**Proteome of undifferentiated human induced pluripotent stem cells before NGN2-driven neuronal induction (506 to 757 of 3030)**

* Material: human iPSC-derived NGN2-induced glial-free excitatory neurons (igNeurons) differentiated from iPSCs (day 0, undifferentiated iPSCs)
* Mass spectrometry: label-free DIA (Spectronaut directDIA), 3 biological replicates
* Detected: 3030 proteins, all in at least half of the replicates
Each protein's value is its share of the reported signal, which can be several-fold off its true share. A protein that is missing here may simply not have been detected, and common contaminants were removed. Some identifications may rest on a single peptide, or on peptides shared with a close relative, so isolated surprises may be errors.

* Eukaryotic peptide chain release factor GTP-binding subunit ERF3A (GSPT1) | 0.038%
* UDP-glucose 6-dehydrogenase (UGDH) | 0.037%
* Trifunctional enzyme subunit alpha, mitochondrial (HADHA) | 0.037%
* Small ribosomal subunit protein eS26 (RPS26) | 0.037%
* Acetyl-CoA carboxylase 1 (ACACA) | 0.037%
* Tryptophan--tRNA ligase, cytoplasmic (WARS1) | 0.037%
* ADP-ribosylation factor 4 (ARF4) | 0.037%
* Guanine nucleotide-binding protein G(I)/G(S)/G(T) subunit beta-3 (GNB3) | 0.037%
* S-formylglutathione hydrolase (ESD) | 0.037%
* ADP-ribosylation factor-like protein 3 (ARL3) | 0.037%
* Reticulocalbin-1 (RCN1) | 0.037%
* Mitochondrial inner membrane m-AAA protease component AFG3L2 (AFG3L2) | 0.037%
* Eukaryotic translation initiation factor 5A-1 (EIF5A) | 0.037%
* Protein transport protein Sec31A (SEC31A) | 0.037%
* DNA mismatch repair protein Msh2 (MSH2) | 0.037%
* Protein S100-A8 (S100A8) | 0.037%
* Serine/arginine-rich splicing factor 6 (SRSF6) | 0.037%
* Host cell factor 1 (HCFC1) | 0.037%
* Lon protease homolog, mitochondrial (LONP1) | 0.037%
* Dihydrolipoyllysine-residue acetyltransferase component of pyruvate dehydrogenase complex, mitochondrial (DLAT) | 0.036%
* Histone deacetylase complex subunit SAP18 (SAP18) | 0.036%
* Tubulin-specific chaperone A (TBCA) | 0.036%
* ATP-dependent RNA helicase DDX42 (DDX42) | 0.036%
* Pre-mRNA-processing factor 19 (PRPF19) | 0.036%
* Lamina-associated polypeptide 2, isoforms beta/gamma (TMPO) | 0.036%
* Polyadenylate-binding protein-interacting protein 1 (PAIP1) | 0.036%
* DNA ligase 3 (LIG3) | 0.036%
* Protein S100-A11 (S100A11) | 0.036%
* Nucleosome assembly protein 1-like 4 (NAP1L4) | 0.036%
* Protein PBDC1 (PBDC1) | 0.036%
* Calponin-2 (CNN2) | 0.036%
* Dynactin subunit 2 (DCTN2) | 0.036%
* Stomatin-like protein 2, mitochondrial (STOML2) | 0.036%
* SUMO-conjugating enzyme UBC9 (UBE2I) | 0.035%
* Cytochrome c oxidase subunit NDUFA4 (NDUFA4) | 0.035%
* Aspartate--tRNA ligase, cytoplasmic (DARS1) | 0.035%
* BUB3-interacting and GLEBS motif-containing protein ZNF207 (ZNF207) | 0.035%
* Signal recognition particle 9 kDa protein (SRP9) | 0.035%
* Programmed cell death 6-interacting protein (PDCD6IP) | 0.035%
* Dihydropyrimidinase-related protein 4 (DPYSL4) | 0.035%
* Splicing factor 3A subunit 3 (SF3A3) | 0.035%
* Secreted frizzled-related protein 1 (SFRP1) | 0.035%
* Heterogeneous nuclear ribonucleoprotein A0 (HNRNPA0) | 0.035%
* Serine/threonine-protein phosphatase 2A activator (PTPA) | 0.035%
* RNA-binding motif protein, X chromosome (RBMX) | 0.034%
* Cell division control protein 42 homolog (CDC42) | 0.034%
* Apolipoprotein E (APOE) | 0.034%
* RNA-binding protein 39 (RBM39) | 0.034%
* Transmembrane emp24 domain-containing protein 9 (TMED9) | 0.034%
* Valine--tRNA ligase (VARS1) | 0.034%
* Splicing factor 3A subunit 1 (SF3A1) | 0.034%
* Emerin (EMD) | 0.034%
* Ferritin heavy chain (FTH1) | 0.034%
* POTE ankyrin domain family member J (POTEJ) | 0.034%
* Delta(24)-sterol reductase (DHCR24) | 0.034%
* Large ribosomal subunit protein uL6 (RPL9) | 0.034%
* Argininosuccinate synthase (ASS1) | 0.033%
* Junctional adhesion molecule A (F11R) | 0.033%
* 2-iminobutanoate/2-iminopropanoate deaminase (RIDA) | 0.033%
* Ribonucleoside-diphosphate reductase subunit M2 (RRM2) | 0.033%
* Nidogen-1 (NID1) | 0.033%
* Actin-related protein 2/3 complex subunit 2 (ARPC2) | 0.033%
* AP-2 complex subunit beta (AP2B1) | 0.033%
* Dolichyl-diphosphooligosaccharide--protein glycosyltransferase subunit STT3A (STT3A) | 0.033%
* Protein SGT1 homolog (SUGT1) | 0.033%
* Mortality factor 4-like protein 1 (MORF4L1) | 0.033%
* Regulator of nonsense transcripts 1 (UPF1) | 0.033%
* Adenylate kinase 2, mitochondrial (AK2) | 0.033%
* Glucosidase 2 subunit beta (PRKCSH) | 0.033%
* Catenin beta-1 (CTNNB1) | 0.033%
* RNA-binding protein with multiple splicing 2 (RBPMS2) | 0.033%
* Laminin subunit alpha-1 (LAMA1) | 0.032%
* S-phase kinase-associated protein 1 (SKP1) | 0.032%
* General vesicular transport factor p115 (USO1) | 0.032%
* ATP-binding cassette sub-family E member 1 (ABCE1) | 0.032%
* Heat shock-related 70 kDa protein 2 (HSPA2) | 0.032%
* UV excision repair protein RAD23 homolog B (RAD23B) | 0.032%
* Profilin-2 (PFN2) | 0.032%
* Acidic leucine-rich nuclear phosphoprotein 32 family member E (ANP32E) | 0.032%
* Bleomycin hydrolase (BLMH) | 0.032%
* Cytochrome c oxidase subunit 5A, mitochondrial (COX5A) | 0.031%
* Cytoskeleton-associated protein 4 (CKAP4) | 0.031%
* Exosome RNA helicase MTR4 (MTREX) | 0.031%
* Enhancer of rudimentary homolog (ERH) | 0.031%
* Cytochrome b5 type B (CYB5B) | 0.031%
* DNA repair protein XRCC1 (XRCC1) | 0.031%
* IST1 homolog (IST1) | 0.031%
* Pre-mRNA-processing-splicing factor 8 (PRPF8) | 0.031%
* Guanine nucleotide-binding protein G(i) subunit alpha-3 (GNAI3) | 0.031%
* Cytochrome b-c1 complex subunit 1, mitochondrial (UQCRC1) | 0.031%
* Squalene synthase (FDFT1) | 0.031%
* Sodium/potassium-transporting ATPase subunit beta-3 (ATP1B3) | 0.031%
* 182 kDa tankyrase-1-binding protein (TNKS1BP1) | 0.031%
* G-rich sequence factor 1 (GRSF1) | 0.031%
* Importin-9 (IPO9) | 0.031%
* Protein SEC13 homolog (SEC13) | 0.03%
* Delta(3,5)-Delta(2,4)-dienoyl-CoA isomerase, mitochondrial (ECH1) | 0.03%
* Microtubule-associated protein 1B (MAP1B) | 0.03%
* 26S proteasome non-ATPase regulatory subunit 8 (PSMD8) | 0.03%
* Jupiter microtubule associated homolog 2 (JPT2) | 0.03%
* Lanosterol synthase (LSS) | 0.03%
* ATP synthase peripheral stalk subunit b, mitochondrial (ATP5PB) | 0.03%
* Microtubule-associated protein 4 (MAP4) | 0.03%
* Copine-1 (CPNE1) | 0.03%
* SRA stem-loop-interacting RNA-binding protein, mitochondrial (SLIRP) | 0.03%
* E3 ubiquitin-protein ligase TRIM71 (TRIM71) | 0.03%
* Isocitrate dehydrogenase [NADP], mitochondrial (IDH2) | 0.03%
* Probable ATP-dependent RNA helicase DDX46 (DDX46) | 0.03%
* Cytochrome c1, heme protein, mitochondrial (CYC1) | 0.03%
* Proteasome subunit beta type-3 (PSMB3) | 0.03%
* Tetratricopeptide repeat protein 1 (TTC1) | 0.03%
* Glutaredoxin-3 (GLRX3) | 0.03%
* Echinoderm microtubule-associated protein-like 4 (EML4) | 0.03%
* Ubiquitin carboxyl-terminal hydrolase 14 (USP14) | 0.03%
* Eukaryotic translation initiation factor 2A (EIF2A) | 0.03%
* POTE ankyrin domain family member I (POTEI) | 0.03%
* FACT complex subunit SPT16 (SUPT16H) | 0.03%
* RNA-splicing ligase RtcB homolog (RTCB) | 0.03%
* Coilin (COIL) | 0.03%
* Myosin-9 (MYH9) | 0.03%
* CTP synthase 1 (CTPS1) | 0.03%
* Annexin A2 (ANXA2) | 0.03%
* Adenylosuccinate lyase (ADSL) | 0.029%
* Prolyl endopeptidase (PREP) | 0.029%
* Carbonyl reductase [NADPH] 1 (CBR1) | 0.029%
* Eukaryotic translation initiation factor 4E (EIF4E) | 0.029%
* Extended synaptotagmin-1 (ESYT1) | 0.029%
* Desmin (DES) | 0.029%
* High mobility group protein B2 (HMGB2) | 0.029%
* Insulin-like growth factor 2 mRNA-binding protein 3 (IGF2BP3) | 0.029%
* DNA-directed RNA polymerases I, II, and III subunit RPABC1 (POLR2E) | 0.029%
* BOS complex subunit NCLN (NCLN) | 0.029%
* Ras-related protein Rab-11B (RAB11B) | 0.029%
* Enoyl-CoA hydratase, mitochondrial (ECHS1) | 0.029%
* Protein CutA (CUTA) | 0.029%
* Cysteine--tRNA ligase, cytoplasmic (CARS1) | 0.029%
* 14-3-3 protein gamma (YWHAG) | 0.029%
* Actin-related protein 2 (ACTR2) | 0.028%
* Thyroid hormone receptor-associated protein 3 (THRAP3) | 0.028%
* Protein arginine N-methyltransferase 5 (PRMT5) | 0.028%
* Creatine kinase U-type, mitochondrial (CKMT1A) | 0.028%
* Translation initiation factor eIF2 assembly protein (CDC123) | 0.028%
* Methionine adenosyltransferase 2 subunit beta (MAT2B) | 0.028%
* Casein kinase II subunit alpha (CSNK2A1) | 0.028%
* ATP synthase F(0) complex subunit g, mitochondrial (ATP5MG) | 0.028%
* RNA-binding protein NOB1 (NOB1) | 0.028%
* Tricarboxylate transport protein, mitochondrial (SLC25A1) | 0.028%
* Spectrin alpha chain, non-erythrocytic 1 (SPTAN1) | 0.028%
* Heterogeneous nuclear ribonucleoprotein A1 (HNRNPA1) | 0.028%
* Ras-related C3 botulinum toxin substrate 1 (RAC1) | 0.028%
* Gephyrin (GPHN) | 0.028%
* Heterogeneous nuclear ribonucleoprotein Q (SYNCRIP) | 0.028%
* Protein O-GlcNAcase (OGA) | 0.028%
* Proteasome subunit alpha type-2 (PSMA2) | 0.028%
* (E3-independent) E2 ubiquitin-conjugating enzyme (UBE2O) | 0.028%
* Developmentally-regulated GTP-binding protein 1 (DRG1) | 0.028%
* Filamin-B (FLNB) | 0.028%
* Protein phosphatase 1G (PPM1G) | 0.027%
* Ubiquitin-conjugating enzyme E2 N (UBE2N) | 0.027%
* Heterogeneous nuclear ribonucleoprotein A/B (HNRNPAB) | 0.027%
* Activator of 90 kDa heat shock protein ATPase homolog 1 (AHSA1) | 0.027%
* Destrin (DSTN) | 0.027%
* 26S proteasome non-ATPase regulatory subunit 3 (PSMD3) | 0.027%
* Band 4.1-like protein 1 (EPB41L1) | 0.027%
* Cytochrome b-c1 complex subunit 2, mitochondrial (UQCRC2) | 0.027%
* 3-ketoacyl-CoA thiolase, mitochondrial (ACAA2) | 0.027%
* Calpain-1 catalytic subunit (CAPN1) | 0.027%
* Acyl-CoA 6-desaturase (FADS2) | 0.027%
* Synaptic vesicle membrane protein VAT-1 homolog-like (VAT1L) | 0.027%
* Nucleolar transcription factor 1 (UBTF) | 0.027%
* Aldo-keto reductase family 1 member A1 (AKR1A1) | 0.027%
* Histone-binding protein RBBP4 (RBBP4) | 0.027%
* Elongin-C (ELOC) | 0.027%
* Acyl-protein thioesterase 2 (LYPLA2) | 0.027%
* tRNA methyltransferase 10 homolog C (TRMT10C) | 0.026%
* ADP-ribosylation factor-like protein 6-interacting protein 1 (ARL6IP1) | 0.026%
* Laminin subunit beta-1 (LAMB1) | 0.026%
* Polymerase delta-interacting protein 3 (POLDIP3) | 0.026%
* Signal peptidase complex catalytic subunit SEC11A (SEC11A) | 0.026%
* Serine/arginine-rich splicing factor 11 (SRSF11) | 0.026%
* Beta-synuclein (SNCB) | 0.026%
* Actin-related protein 2/3 complex subunit 3 (ARPC3) | 0.026%
* Pre-mRNA-processing factor 6 (PRPF6) | 0.026%
* Neutral amino acid transporter B(0) (SLC1A5) | 0.026%
* Acyl-coenzyme A thioesterase 13 (ACOT13) | 0.026%
* Spermine synthase (SMS) | 0.026%
* Cleavage and polyadenylation specificity factor subunit 7 (CPSF7) | 0.026%
* Cleavage and polyadenylation specificity factor subunit 5 (NUDT21) | 0.026%
* Mitochondrial import receptor subunit TOM70 (TOMM70) | 0.026%
* Transmembrane 9 superfamily member 3 (TM9SF3) | 0.026%
* ATP synthase F(0) complex subunit f, mitochondrial (ATP5MF) | 0.026%
* Vasodilator-stimulated phosphoprotein (VASP) | 0.026%
* Small glutamine-rich tetratricopeptide repeat-containing protein alpha (SGTA) | 0.026%
* LINE-1 type transposase domain-containing protein 1 (L1TD1) | 0.026%
* U5 small nuclear ribonucleoprotein 200 kDa helicase (SNRNP200) | 0.026%
* Neurolysin, mitochondrial (NLN) | 0.026%
* Eukaryotic translation initiation factor 3 subunit G (EIF3G) | 0.025%
* Nestin (NES) | 0.025%
* NSFL1 cofactor p47 (NSFL1C) | 0.025%
* Actin-related protein 2/3 complex subunit 1A (ARPC1A) | 0.025%
* Coxsackievirus and adenovirus receptor (CXADR) | 0.025%
* Transferrin receptor protein 1 (TFRC) | 0.025%
* DnaJ homolog subfamily B member 6 (DNAJB6) | 0.025%
* Alpha-adducin (ADD1) | 0.025%
* YTH domain-containing family protein 3 (YTHDF3) | 0.025%
* Plastin-3 (PLS3) | 0.025%
* Glucose-6-phosphate 1-dehydrogenase (G6PD) | 0.025%
* DnaJ homolog subfamily B member 1 (DNAJB1) | 0.025%
* Cationic amino acid transporter 3 (SLC7A3) | 0.025%
* Mitochondrial import inner membrane translocase subunit TIM44 (TIMM44) | 0.025%
* Protein PRRC2C (PRRC2C) | 0.025%
* Peptidyl-prolyl cis-trans isomerase NIMA-interacting 1 (PIN1) | 0.025%
* Fructose-bisphosphate aldolase C (ALDOC) | 0.025%
* 116 kDa U5 small nuclear ribonucleoprotein component (EFTUD2) | 0.025%
* Acetyl-CoA acetyltransferase, mitochondrial (ACAT1) | 0.025%
* E3 ubiquitin-protein ligase HUWE1 (HUWE1) | 0.025%
* Eukaryotic translation initiation factor 4B (EIF4B) | 0.025%
* Protein enabled homolog (ENAH) | 0.025%
* Hypoxanthine-guanine phosphoribosyltransferase (HPRT1) | 0.025%
* Proteasome activator complex subunit 1 (PSME1) | 0.024%
* 6-phosphogluconolactonase (PGLS) | 0.024%
* Glycylpeptide N-tetradecanoyltransferase 1 (NMT1) | 0.024%
* ATP synthase peripheral stalk subunit d, mitochondrial (ATP5PD) | 0.024%
* Large ribosomal subunit protein bL12m (MRPL12) | 0.024%
* NEDD8-conjugating enzyme Ubc12 (UBE2M) | 0.024%
* Glutathione reductase, mitochondrial (GSR) | 0.024%
* Acireductone dioxygenase (ADI1) | 0.024%
* Eukaryotic translation initiation factor 2 subunit 2 (EIF2S2) | 0.024%
* Aldehyde dehydrogenase, mitochondrial (ALDH2) | 0.024%
* 26S proteasome non-ATPase regulatory subunit 7 (PSMD7) | 0.024%
* Lysosome-associated membrane glycoprotein 1 (LAMP1) | 0.024%
* SUMO-activating enzyme subunit 2 (UBA2) | 0.024%
* RNA cytosine C(5)-methyltransferase NSUN2 (NSUN2) | 0.024%
* Heterogeneous nuclear ribonucleoprotein U-like protein 1 (HNRNPUL1) | 0.024%
* Putative heat shock protein HSP 90-beta 4 (HSP90AB4P) | 0.024%
* Elongation factor 1-alpha 1 (EEF1A1) | 0.024%
* Delta-1-pyrroline-5-carboxylate synthase (ALDH18A1) | 0.024%
* N-alpha-acetyltransferase 15, NatA auxiliary subunit (NAA15) | 0.024%
* 26S proteasome regulatory subunit 6B (PSMC4) | 0.024%
* Casein kinase II subunit beta (CSNK2B) | 0.024%
* Cadherin-1 (CDH1) | 0.024%
* Sarcoplasmic/endoplasmic reticulum calcium ATPase 2 (ATP2A2) | 0.024%
* 26S proteasome regulatory subunit 8 (PSMC5) | 0.023%
* Selenide, water dikinase 1 (SEPHS1) | 0.023%
* Sterol-4-alpha-carboxylate 3-dehydrogenase, decarboxylating (NSDHL) | 0.023%
* Myristoylated alanine-rich C-kinase substrate (MARCKS) | 0.023%
* NAD-dependent malic enzyme, mitochondrial (ME2) | 0.023%
* RNA-binding protein with multiple splicing (RBPMS) | 0.023%
* Eukaryotic translation initiation factor 3 subunit I (EIF3I) | 0.023%
* Talin-1 (TLN1) | 0.023%
* Tubulin-folding cofactor B (TBCB) | 0.023%
* Sideroflexin-1 (SFXN1) | 0.023%